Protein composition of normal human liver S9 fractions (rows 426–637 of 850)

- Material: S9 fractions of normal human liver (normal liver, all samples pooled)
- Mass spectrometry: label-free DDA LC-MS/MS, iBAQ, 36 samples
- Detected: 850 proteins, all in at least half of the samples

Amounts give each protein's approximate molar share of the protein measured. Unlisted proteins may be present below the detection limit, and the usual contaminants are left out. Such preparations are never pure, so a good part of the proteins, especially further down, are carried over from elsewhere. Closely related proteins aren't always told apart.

TTC36 (Tetratricopeptide repeat protein 36) [A6NLP5]: 130 ppm, seen in 29 of 36; IDI1 (Isopentenyl-diphosphate Delta-isomerase 1) [Q13907]: 130 ppm, seen in 32 of 36, usual location: peroxisome; S100A6 (Protein S100-A6) [P06703]: 130 ppm, seen in 30 of 36, usual location: nucleus and cytoplasm; GLOD4 (Glyoxalase domain-containing protein 4) [Q9HC38]: 130 ppm, usual location: mitochondrion; AK4 (Adenylate kinase 4, mitochondrial) [P27144]: 130 ppm, usual location: mitochondrion; TGM2 (Protein-glutamine gamma-glutamyltransferase 2) [P21980]: 130 ppm, seen in 28 of 36, usual location: cytoplasm and cytosol; RPS20 (Small ribosomal subunit protein uS10) [P60866]: 130 ppm, seen in 25 of 36, usual location: cytoplasm; RBP1 (Retinol-binding protein 1) [P09455]: 130 ppm, seen in 30 of 36, usual location: cytoplasm and lipid droplet; RPL7 (Large ribosomal subunit protein uL30) [P18124]: 120 ppm, seen in 32 of 36, usual location: cytoplasm; NPM1 (Nucleophosmin) [P06748]: 120 ppm, seen in 30 of 36, usual location: nucleus and nucleolus; AKR1B10 (Aldo-keto reductase family 1 member B10) [O60218]: 120 ppm, seen in 21 of 36, usual location: lysosome and secreted; RPS24 (Small ribosomal subunit protein eS24) [P62847]: 120 ppm, seen in 29 of 36, usual location: cytoplasm and nucleus; DLST (Dihydrolipoyllysine-residue succinyltransferase component of 2-oxoglutarate dehydrogenase complex, mitochondrial) [P36957]: 120 ppm, seen in 35 of 36, usual location: mitochondrion and nucleus; COX7A2 (Cytochrome c oxidase subunit 7A2, mitochondrial) [P14406]: 120 ppm, seen in 20 of 36, usual location: mitochondrion; HAGH (Hydroxyacylglutathione hydrolase, mitochondrial) [Q16775]: 120 ppm, seen in 32 of 36, usual location: mitochondrion and cytoplasm; UROC1 (Urocanate hydratase) [Q96N76]: 120 ppm, seen in 33 of 36; AKR7A2 (Aflatoxin B1 aldehyde reductase member 2) [O43488]: 120 ppm, seen in 34 of 36, usual location: mitochondrion and Golgi; LGALS1 (Galectin-1) [P09382]: 120 ppm, seen in 25 of 36, usual location: secreted and extracellular space; RAB11B/RAB11A (Ras-related protein Rab-11B) [Q15907]: 120 ppm, seen in 33 of 36, usual location: recycling endosome membrane and cytoplasmic vesicle; CYB5R3 (NADH-cytochrome b5 reductase 3) [P00387]: 120 ppm, seen in 31 of 36, usual location: endoplasmic reticulum and mitochondrion; SARDH (Sarcosine dehydrogenase, mitochondrial) [Q9UL12]: 120 ppm, seen in 35 of 36, usual location: mitochondrion.
RPS12 (Small ribosomal subunit protein eS12) [P25398]: 120 ppm, seen in 27 of 36, usual location: cytoplasm and nucleus; RPL5 (Large ribosomal subunit protein uL18) [P46777]: 110 ppm, seen in 33 of 36, usual location: cytoplasm and nucleus; RAD23B (UV excision repair protein RAD23 homolog B) [P54727]: 110 ppm, seen in 33 of 36, usual location: nucleus and cytoplasm; CYP2A6 (Cytochrome P450 2A6) [P11509]: 110 ppm, seen in 31 of 36, usual location: endoplasmic reticulum and microsome membrane; ACP1 (Low molecular weight phosphotyrosine protein phosphatase) [P24666]: 110 ppm, seen in 33 of 36, usual location: cytoplasm; FGA (Fibrinogen alpha chain) [P02671]: 110 ppm, usual location: secreted; CAPZA1 (F-actin-capping protein subunit alpha-1) [P52907]: 110 ppm, seen in 30 of 36, usual location: cytoplasm and cytoskeleton; TXNDC5 (Thioredoxin domain-containing protein 5) [Q8NBS9]: 110 ppm, seen in 33 of 36, usual location: endoplasmic reticulum; RPL11 (Large ribosomal subunit protein uL5) [P62913]: 110 ppm, seen in 30 of 36, usual location: nucleus and nucleolus; IGHV3-74 (Immunoglobulin heavy variable 3-74) [A0A0B4J1X5]: 110 ppm, seen in 22 of 36, usual location: secreted and cell membrane; HOGA1 (4-hydroxy-2-oxoglutarate aldolase, mitochondrial) [Q86XE5]: 110 ppm, seen in 25 of 36, usual location: mitochondrion; DUSP3 (Dual specificity protein phosphatase 3) [P51452]: 110 ppm, seen in 29 of 36, usual location: nucleus and cytoplasm; TBCA (Tubulin-specific chaperone A) [O75347]: 110 ppm, seen in 23 of 36, usual location: cytoplasm and cytoskeleton; RPL4 (Large ribosomal subunit protein uL4) [P36578]: 110 ppm, seen in 29 of 36, usual location: cytoplasm; ALDOC (Fructose-bisphosphate aldolase C) [P09972]: 110 ppm, seen in 33 of 36; PTPA (Serine/threonine-protein phosphatase 2A activator) [Q15257]: 110 ppm, seen in 30 of 36, usual location: cytoplasm and nucleus; BDH1 (D-beta-hydroxybutyrate dehydrogenase, mitochondrial) [Q02338]: 110 ppm, seen in 35 of 36, usual location: mitochondrion; TXN2 (Thioredoxin, mitochondrial) [Q99757]: 110 ppm, seen in 26 of 36, usual location: mitochondrion; RPS5 (Small ribosomal subunit protein uS7) [P46782]: 110 ppm, seen in 31 of 36, usual location: cytoplasm and nucleus; NIT1 (Deaminated glutathione amidase) [Q86X76]: 110 ppm, usual location: mitochondrion and cytoplasm; RPS2 (Small ribosomal subunit protein uS5) [P15880]: 100 ppm, seen in 33 of 36, usual location: cytoplasm and nucleus.
LUM (Lumican) [P51884]: 100 ppm, seen in 31 of 36, usual location: secreted and extracellular space; PNP (Purine nucleoside phosphorylase) [P00491]: 100 ppm, seen in 34 of 36, usual location: cytoplasm; RPL6 (Large ribosomal subunit protein eL6) [Q02878]: 100 ppm, seen in 32 of 36, usual location: cytoplasm and cytosol; DPYSL2 (Dihydropyrimidinase-related protein 2) [Q16555]: 100 ppm, seen in 35 of 36, usual location: cytoplasm and cytosol; GDA (Guanine deaminase) [Q9Y2T3]: 100 ppm, seen in 35 of 36; RPL27 (Large ribosomal subunit protein eL27) [P61353]: 99 ppm, seen in 20 of 36, usual location: cytoplasm and cytosol; RAB1A (Ras-related protein Rab-1A) [P62820]: 98 ppm, seen in 29 of 36, usual location: Golgi and endoplasmic reticulum; PCYT2 (Ethanolamine-phosphate cytidylyltransferase) [Q99447]: 98 ppm, seen in 34 of 36; HDGF (Hepatoma-derived growth factor) [P51858]: 98 ppm, seen in 31 of 36, usual location: nucleus and cytoplasm; MAOB (Amine oxidase [flavin-containing] B) [P27338]: 97 ppm, usual location: mitochondrion; NDRG2 (Protein NDRG2) [Q9UN36]: 97 ppm, seen in 28 of 36, usual location: cytoplasm and perinuclear region; PPA2 (Inorganic pyrophosphatase 2, mitochondrial) [Q9H2U2]: 96 ppm, seen in 35 of 36, usual location: mitochondrion; PTBP1 (Polypyrimidine tract-binding protein 1) [P26599]: 94 ppm, usual location: nucleus; ORM2 (Alpha-1-acid glycoprotein 2) [P19652]: 94 ppm, seen in 29 of 36, usual location: secreted; DNPH1 (5-hydroxymethyl-dUMP N-hydrolase) [O43598]: 94 ppm, seen in 23 of 36, usual location: cytoplasm and nucleus; RPL15 (Large ribosomal subunit protein eL15) [P61313]: 94 ppm, seen in 30 of 36, usual location: cytoplasm; ACOX1 (Peroxisomal acyl-coenzyme A oxidase 1) [Q15067]: 92 ppm, seen in 34 of 36, usual location: peroxisome; RPL12 (Large ribosomal subunit protein uL11) [P30050]: 92 ppm, seen in 23 of 36, usual location: cytoplasm; FUOM (Fucose mutarotase) [A2VDF0]: 92 ppm, seen in 34 of 36; DDX39B/DDX39A (Spliceosome RNA helicase DDX39B) [Q13838]: 91 ppm, seen in 35 of 36, usual location: nucleus and cytoplasm; RPL17 (Large ribosomal subunit protein uL22) [P18621]: 91 ppm, seen in 18 of 36, usual location: cytoplasm.
RPL10A (Large ribosomal subunit protein uL1) [P62906]: 91 ppm, seen in 28 of 36, usual location: cytoplasm; TTC38 (Tetratricopeptide repeat protein 38) [Q5R3I4]: 91 ppm, seen in 32 of 36; CLTC (Clathrin heavy chain 1) [Q00610]: 90 ppm, usual location: cytoplasmic vesicle membrane and membrane; ATOX1 (Copper transport protein ATOX1) [O00244]: 90 ppm, seen in 19 of 36; RPS15A (Small ribosomal subunit protein uS8) [P62244]: 90 ppm, seen in 22 of 36, usual location: cytoplasm and nucleus; LGALS3 (Galectin-3) [P17931]: 89 ppm, seen in 22 of 36, usual location: cytoplasm and nucleus; GCDH (Glutaryl-CoA dehydrogenase, mitochondrial) [Q92947]: 89 ppm, seen in 31 of 36, usual location: mitochondrion; PEPD (Xaa-Pro dipeptidase) [P12955]: 89 ppm, seen in 34 of 36; IQGAP2 (Ras GTPase-activating-like protein IQGAP2) [Q13576]: 88 ppm; SARS1 (Serine--tRNA ligase, cytoplasmic) [P49591]: 88 ppm, usual location: cytoplasm and nucleus; LHPP (Phospholysine phosphohistidine inorganic pyrophosphate phosphatase) [Q9H008]: 88 ppm, seen in 31 of 36, usual location: cytoplasm and nucleus; PPA1 (Inorganic pyrophosphatase) [Q15181]: 88 ppm, seen in 33 of 36, usual location: cytoplasm; PHB1 (Prohibitin 1) [P35232]: 88 ppm, seen in 34 of 36, usual location: mitochondrion and nucleus; FTH1 (Ferritin heavy chain) [P02794]: 87 ppm, seen in 24 of 36, usual location: cytoplasm and lysosome; PSAP (Prosaposin) [P07602]: 87 ppm, seen in 35 of 36, usual location: lysosome and secreted; ARPC3 (Actin-related protein 2/3 complex subunit 3) [O15145]: 87 ppm, seen in 27 of 36, usual location: cytoplasm and cytoskeleton; LDHB (L-lactate dehydrogenase B chain) [P07195]: 87 ppm, seen in 32 of 36, usual location: cytoplasm and mitochondrion; UGT1A4/UGT1A5 (UDP-glucuronosyltransferase 1A4) [P22310]: 86 ppm, seen in 34 of 36, usual location: endoplasmic reticulum; ARHGDIB (Rho GDP-dissociation inhibitor 2) [P52566]: 83 ppm, seen in 27 of 36, usual location: cytoplasm and cytosol; ARPC5 (Actin-related protein 2/3 complex subunit 5) [O15511]: 83 ppm, seen in 30 of 36, usual location: cytoplasm and cytoskeleton; ACSS2 (Acetyl-coenzyme A synthetase, cytoplasmic) [Q9NR19]: 83 ppm, seen in 29 of 36, usual location: cytoplasm and cytosol.
RPL9 (Large ribosomal subunit protein uL6) [P32969]: 83 ppm, seen in 24 of 36, usual location: cytoplasm; RPS6 (Small ribosomal subunit protein eS6) [P62753]: 82 ppm, seen in 25 of 36, usual location: cytoplasm and nucleus; PLPBP (Pyridoxal phosphate homeostasis protein) [O94903]: 82 ppm, seen in 31 of 36; AIFM1 (Apoptosis-inducing factor 1, mitochondrial) [O95831]: 82 ppm, seen in 34 of 36, usual location: mitochondrion and cytoplasm; S100A11 (Protein S100-A11) [P31949]: 81 ppm, seen in 19 of 36, usual location: cytoplasm and nucleus; GNAI2/GNAI1/GNAI3 (Guanine nucleotide-binding protein G(i) subunit alpha-2) [P04899]: 81 ppm, seen in 32 of 36, usual location: cytoplasm and cytoskeleton; C4B (Complement C4-B) [P0C0L5]: 80 ppm, usual location: secreted and synapse; LTA4H (Leukotriene A-4 hydrolase) [P09960]: 80 ppm, usual location: cytoplasm; S100A8 (Protein S100-A8) [P05109]: 79 ppm, seen in 22 of 36, usual location: secreted and cytoplasm; RPS11 (Small ribosomal subunit protein uS17) [P62280]: 79 ppm, seen in 23 of 36, usual location: cytoplasm and nucleus; NME1 (Nucleoside diphosphate kinase A) [P15531]: 79 ppm, seen in 21 of 36, usual location: cytoplasm and nucleus; CYP2C8 (Cytochrome P450 2C8) [P10632]: 78 ppm, seen in 33 of 36, usual location: endoplasmic reticulum and microsome membrane; CS (Citrate synthase, mitochondrial) [O75390]: 78 ppm, seen in 31 of 36, usual location: mitochondrion; H2BC21/H2BC3/H2BC17/… (Histone H2B type 2-E) [Q16778]: 77 ppm, seen in 22 of 36, usual location: nucleus and chromosome; ANXA2/ANXA2P2 (Annexin A2) [P07355]: 76 ppm, seen in 33 of 36, usual location: secreted and extracellular space; MTPN (Myotrophin) [P58546]: 76 ppm, seen in 24 of 36, usual location: cytoplasm and nucleus; CCT8 (T-complex protein 1 subunit theta) [P50990]: 76 ppm, seen in 35 of 36, usual location: cytoplasm and cytoskeleton; RPS9 (Small ribosomal subunit protein uS4) [P46781]: 76 ppm, seen in 24 of 36, usual location: cytoplasm and nucleus; IGLL5/IGLC1 (Immunoglobulin lambda-like polypeptide 5) [B9A064]: 76 ppm, seen in 30 of 36, usual location: secreted; ABRACL (Costars family protein ABRACL) [Q9P1F3]: 76 ppm, seen in 22 of 36; FAHD1 (Oxaloacetate tautomerase FAHD1, mitochondrial) [Q6P587]: 75 ppm, seen in 29 of 36, usual location: mitochondrion and cytoplasm.
CPT2 (Carnitine O-palmitoyltransferase 2, mitochondrial) [P23786]: 75 ppm, seen in 35 of 36, usual location: mitochondrion; TLN1 (Talin-1) [Q9Y490]: 74 ppm, usual location: cell projection and ruffle membrane; PON1 (Serum paraoxonase/arylesterase 1) [P27169]: 74 ppm, seen in 28 of 36, usual location: secreted and extracellular space; A1BG (Alpha-1B-glycoprotein) [P04217]: 74 ppm, seen in 29 of 36, usual location: secreted; IGHG3 (Immunoglobulin heavy constant gamma 3) [P01860]: 72 ppm, seen in 23 of 36, usual location: secreted and cell membrane; ACTR2 (Actin-related protein 2) [P61160]: 72 ppm, seen in 34 of 36, usual location: cytoplasm and cytoskeleton; MAT2B (Methionine adenosyltransferase 2 subunit beta) [Q9NZL9]: 72 ppm, seen in 34 of 36; BPHL (Serine hydrolase BPHL) [Q86WA6]: 72 ppm, seen in 31 of 36, usual location: mitochondrion; L1TD1 (LINE-1 type transposase domain-containing protein 1) [Q5T7N2]: 72 ppm, seen in 24 of 36; STARD10 (START domain-containing protein 10) [Q9Y365]: 72 ppm, seen in 27 of 36, usual location: cell projection and cilium; VDAC1 (Non-selective voltage-gated ion channel VDAC1) [P21796]: 71 ppm, seen in 31 of 36, usual location: mitochondrion and cell membrane; GGH (Gamma-glutamyl hydrolase) [Q92820]: 71 ppm, seen in 29 of 36, usual location: secreted and extracellular space; GFUS (GDP-L-fucose synthase) [Q13630]: 71 ppm, seen in 31 of 36; ARPC2 (Actin-related protein 2/3 complex subunit 2) [O15144]: 71 ppm, seen in 32 of 36, usual location: cytoplasm and cytoskeleton; PDXK (Pyridoxal kinase) [O00764]: 71 ppm, usual location: cytoplasm and cytosol; ANXA4 (Annexin A4) [P09525]: 70 ppm, seen in 35 of 36, usual location: zymogen granule membrane; CRAT (Carnitine O-acetyltransferase) [P43155]: 69 ppm, seen in 31 of 36, usual location: endoplasmic reticulum and peroxisome; HPRT1 (Hypoxanthine-guanine phosphoribosyltransferase) [P00492]: 69 ppm, seen in 30 of 36, usual location: cytoplasm; HSD11B1 (11-beta-hydroxysteroid dehydrogenase 1) [P28845]: 68 ppm, seen in 28 of 36, usual location: endoplasmic reticulum; RPS3A (Small ribosomal subunit protein eS1) [P61247]: 67 ppm, seen in 29 of 36, usual location: cytoplasm and nucleus; GLYATL1 (Glycine N-acyltransferase-like protein 1) [Q969I3]: 66 ppm, seen in 24 of 36.
GLUL (Glutamine synthetase) [P15104]: 66 ppm, seen in 23 of 36, usual location: cytoplasm and cytosol; SDHA (Succinate dehydrogenase [ubiquinone] flavoprotein subunit, mitochondrial) [P31040]: 66 ppm, seen in 34 of 36, usual location: mitochondrion; PCCB (Propionyl-CoA carboxylase beta chain, mitochondrial) [P05166]: 65 ppm, seen in 33 of 36, usual location: mitochondrion; ALDH3A2 (Aldehyde dehydrogenase family 3 member A2) [P51648]: 65 ppm, seen in 31 of 36, usual location: microsome membrane and endoplasmic reticulum; ATP5PO (ATP synthase peripheral stalk subunit OSCP, mitochondrial) [P48047]: 64 ppm, seen in 25 of 36, usual location: mitochondrion; ATIC (Bifunctional purine biosynthesis protein ATIC) [P31939]: 64 ppm, seen in 34 of 36, usual location: cytoplasm and cytosol; PGM2 (Phosphopentomutase) [Q96G03]: 64 ppm, usual location: cytoplasm and cytosol; GCSH (Glycine cleavage system H protein, mitochondrial) [P23434]: 63 ppm, seen in 18 of 36, usual location: mitochondrion; CCS (Copper chaperone for superoxide dismutase) [O14618]: 63 ppm, seen in 23 of 36, usual location: cytoplasm; PPP1CB (Serine/threonine-protein phosphatase PP1-beta catalytic subunit) [P62140]: 62 ppm, seen in 29 of 36, usual location: cytoplasm and nucleus; DLD (Dihydrolipoyl dehydrogenase, mitochondrial) [P09622]: 62 ppm, seen in 29 of 36, usual location: mitochondrion and nucleus; SCCPDH (Saccharopine dehydrogenase-like oxidoreductase) [Q8NBX0]: 62 ppm, seen in 30 of 36; GSR (Glutathione reductase, mitochondrial) [P00390]: 61 ppm, usual location: mitochondrion and cytoplasm; APEH (Acylamino-acid-releasing enzyme) [P13798]: 61 ppm, seen in 33 of 36, usual location: cytoplasm; CYP4A11/CYP4A22 (Cytochrome P450 4A11) [Q02928]: 61 ppm, seen in 29 of 36, usual location: endoplasmic reticulum and microsome membrane; MYL6 (Myosin light polypeptide 6) [P60660]: 60 ppm, seen in 25 of 36; ENTPD5 (Nucleoside diphosphate phosphatase ENTPD5) [O75356]: 60 ppm, seen in 30 of 36, usual location: endoplasmic reticulum and secreted; CAPZB (F-actin-capping protein subunit beta) [P47756]: 60 ppm, seen in 34 of 36, usual location: cytoplasm and cytoskeleton; NME8 (Thioredoxin domain-containing protein 3) [Q8N427]: 60 ppm, seen in 28 of 36, usual location: cytoplasm; RAB5C (Ras-related protein Rab-5C) [P51148]: 59 ppm, seen in 22 of 36, usual location: cell membrane and early endosome membrane; HNRNPR (Heterogeneous nuclear ribonucleoprotein R) [O43390]: 59 ppm, seen in 35 of 36, usual location: nucleus and microsome.
PSMD13 (26S proteasome non-ATPase regulatory subunit 13) [Q9UNM6]: 59 ppm; XRCC5 (X-ray repair cross-complementing protein 5) [P13010]: 59 ppm, seen in 34 of 36, usual location: nucleus and nucleolus; CPPED1 (Serine/threonine-protein phosphatase CPPED1) [Q9BRF8]: 59 ppm, seen in 30 of 36, usual location: cytoplasm; UBE2L3 (Ubiquitin-conjugating enzyme E2 L3) [P68036]: 58 ppm, seen in 20 of 36, usual location: nucleus and cytoplasm; YWHAH (14-3-3 protein eta) [Q04917]: 58 ppm, seen in 29 of 36; ABHD10 (Palmitoyl-protein thioesterase ABHD10, mitochondrial) [Q9NUJ1]: 58 ppm, seen in 34 of 36, usual location: mitochondrion; SEPTIN7 (Septin-7) [Q16181]: 56 ppm, seen in 32 of 36, usual location: cytoplasm and chromosome; OLA1 (Obg-like ATPase 1) [Q9NTK5]: 56 ppm, seen in 35 of 36, usual location: cytoplasm and nucleus; HBG1 (Hemoglobin subunit gamma-1) [P69891]: 55 ppm, seen in 19 of 36; RBP5 (Retinol-binding protein 5) [P82980]: 55 ppm, seen in 22 of 36, usual location: cytoplasm; PFKL (ATP-dependent 6-phosphofructokinase, liver type) [P17858]: 55 ppm, usual location: cytoplasm; SLC25A13 (Electrogenic aspartate/glutamate antiporter SLC25A13, mitochondrial) [Q9UJS0]: 55 ppm, seen in 33 of 36, usual location: mitochondrion; GC (Vitamin D-binding protein) [P02774]: 55 ppm, usual location: secreted; RPS10 (Small ribosomal subunit protein eS10) [P46783]: 54 ppm, seen in 20 of 36, usual location: cytoplasm and nucleus; FMO5 (Flavin-containing monooxygenase 5) [P49326]: 54 ppm, seen in 33 of 36, usual location: microsome membrane and endoplasmic reticulum; SNRPD1 (Small nuclear ribonucleoprotein Sm D1) [P62314]: 53 ppm, seen in 18 of 36, usual location: cytoplasm and cytosol; SERPING1 (Plasma protease C1 inhibitor) [P05155]: 53 ppm, seen in 33 of 36, usual location: secreted; SEC31A (Protein transport protein Sec31A) [O94979]: 52 ppm, seen in 34 of 36, usual location: cytoplasm and cytoplasmic vesicle; HNRNPA1/HNRNPA1L2 (Heterogeneous nuclear ribonucleoprotein A1) [P09651]: 51 ppm, seen in 26 of 36, usual location: nucleus and cytoplasm; COX5A (Cytochrome c oxidase subunit 5A, mitochondrial) [P20674]: 50 ppm, seen in 25 of 36, usual location: mitochondrion; GNB1 (Guanine nucleotide-binding protein G(I)/G(S)/G(T) subunit beta-1) [P62873]: 49 ppm, seen in 24 of 36.
SAR1A (Small COPII coat GTPase SAR1A) [Q9NR31]: 49 ppm, seen in 21 of 36, usual location: endoplasmic reticulum and Golgi; HDHD3 (Haloacid dehalogenase-like hydrolase domain-containing protein 3) [Q9BSH5]: 49 ppm, seen in 24 of 36; TXNRD2 (Thioredoxin reductase 2, mitochondrial) [Q9NNW7]: 48 ppm, seen in 28 of 36, usual location: mitochondrion; APEX1 (DNA repair nuclease/redox regulator APEX1) [P27695]: 48 ppm, seen in 26 of 36, usual location: nucleus and nucleolus; SEPHS2 (Selenide, water dikinase 2) [Q99611]: 47 ppm, seen in 28 of 36; EIF6 (Eukaryotic translation initiation factor 6) [P56537]: 47 ppm, seen in 22 of 36, usual location: cytoplasm and nucleus; PGM3 (Phosphoacetylglucosamine mutase) [O95394]: 46 ppm, seen in 34 of 36; CYP4F2 (Cytochrome P450 4F2) [P78329]: 46 ppm, seen in 28 of 36, usual location: microsome membrane and endoplasmic reticulum; APMAP (Adipocyte plasma membrane-associated protein) [Q9HDC9]: 44 ppm, seen in 31 of 36, usual location: membrane; LDHD (Probable D-lactate dehydrogenase, mitochondrial) [Q86WU2]: 44 ppm, seen in 32 of 36, usual location: mitochondrion; CTSL (Procathepsin L) [P07711]: 44 ppm, seen in 22 of 36, usual location: lysosome and apical cell membrane; DHRS1 (Dehydrogenase/reductase SDR family member 1) [Q96LJ7]: 44 ppm, seen in 26 of 36, usual location: endoplasmic reticulum; PECR (Peroxisomal trans-2-enoyl-CoA reductase) [Q9BY49]: 42 ppm, seen in 25 of 36, usual location: peroxisome; ECHDC1 (Ethylmalonyl-CoA decarboxylase) [Q9NTX5]: 41 ppm, seen in 24 of 36, usual location: cytoplasm and cytosol; TMED10 (Transmembrane emp24 domain-containing protein 10) [P49755]: 41 ppm, seen in 24 of 36, usual location: endoplasmic reticulum and Golgi; ACSS3 (Acyl-CoA synthetase short-chain family member 3, mitochondrial) [Q9H6R3]: 41 ppm, seen in 28 of 36, usual location: mitochondrion; LRRC59 (Leucine-rich repeat-containing protein 59) [Q96AG4]: 41 ppm, seen in 23 of 36, usual location: microsome membrane and endoplasmic reticulum; ETFDH (Electron transfer flavoprotein-ubiquinone oxidoreductase, mitochondrial) [Q16134]: 41 ppm, seen in 33 of 36, usual location: mitochondrion; PCCA (Propionyl-CoA carboxylase alpha chain, mitochondrial) [P05165]: 41 ppm, seen in 34 of 36, usual location: mitochondrion; CCT2 (T-complex protein 1 subunit beta) [P78371]: 40 ppm, seen in 35 of 36, usual location: cytoplasm; HNRNPU (Heterogeneous nuclear ribonucleoprotein U) [Q00839]: 40 ppm, seen in 26 of 36, usual location: nucleus and chromosome.
PSMD11 (26S proteasome non-ATPase regulatory subunit 11) [O00231]: 39 ppm, seen in 30 of 36, usual location: nucleus and cytoplasm; CANX (Calnexin) [P27824]: 39 ppm, seen in 30 of 36, usual location: endoplasmic reticulum and mitochondrion; NANS (N-acetylneuraminate-9-phosphate synthase) [Q9NR45]: 39 ppm, seen in 24 of 36; NAGK (N-acetyl-D-glucosamine kinase) [Q9UJ70]: 39 ppm, seen in 27 of 36; HSD17B8 ((3R)-3-hydroxyacyl-CoA dehydrogenase) [Q92506]: 38 ppm, seen in 23 of 36, usual location: mitochondrion; PRKAR2A (cAMP-dependent protein kinase type II-alpha regulatory subunit) [P13861]: 38 ppm, seen in 33 of 36, usual location: cytoplasm and cell membrane; RAB2A/RAB2B (Ras-related protein Rab-2A) [P61019]: 38 ppm, seen in 25 of 36, usual location: endoplasmic reticulum and melanosome; H3BN98 (40S ribosomal protein S15a): 38 ppm, seen in 20 of 36; KNG1 (Kininogen-1) [P01042]: 38 ppm, seen in 30 of 36, usual location: secreted and extracellular space; BPNT1 (3'(2'),5'-bisphosphate nucleotidase 1) [O95861]: 37 ppm, seen in 26 of 36; HEBP2 (Heme-binding protein 2) [Q9Y5Z4]: 37 ppm, seen in 22 of 36, usual location: cytoplasm and mitochondrion; AMBP (Protein AMBP) [P02760]: 37 ppm, seen in 27 of 36, usual location: secreted and endoplasmic reticulum; RNPEP (Aminopeptidase B) [Q9H4A4]: 37 ppm, seen in 32 of 36, usual location: secreted; PPP2R1A (Serine/threonine-protein phosphatase 2A 65 kDa regulatory subunit A alpha isoform) [P30153]: 37 ppm, seen in 32 of 36, usual location: cytoplasm and nucleus; PPIF (Peptidyl-prolyl cis-trans isomerase F, mitochondrial) [P30405]: 37 ppm, seen in 22 of 36, usual location: mitochondrion; XDH (Xanthine dehydrogenase/oxidase) [P47989]: 36 ppm, seen in 35 of 36, usual location: cytoplasm and peroxisome; PSMB7 (Proteasome subunit beta type-7) [Q99436]: 36 ppm, seen in 25 of 36, usual location: cytoplasm and nucleus; PHB2 (Prohibitin-2) [Q99623]: 36 ppm, seen in 25 of 36, usual location: mitochondrion and cytoplasm; SEPTIN2 (Septin-2) [Q15019]: 36 ppm, seen in 32 of 36, usual location: cytoplasm and cytoskeleton; MMAB (Corrinoid adenosyltransferase MMAB) [Q96EY8]: 35 ppm, seen in 26 of 36, usual location: mitochondrion; EML4 (Echinoderm microtubule-associated protein-like 4) [Q9HC35]: 35 ppm, seen in 34 of 36, usual location: cytoplasm and cytoskeleton.
RSU1 (Ras suppressor protein 1) [Q15404]: 35 ppm, seen in 25 of 36; FSCN1 (Fascin) [Q16658]: 35 ppm, seen in 32 of 36, usual location: cytoplasm and cytosol.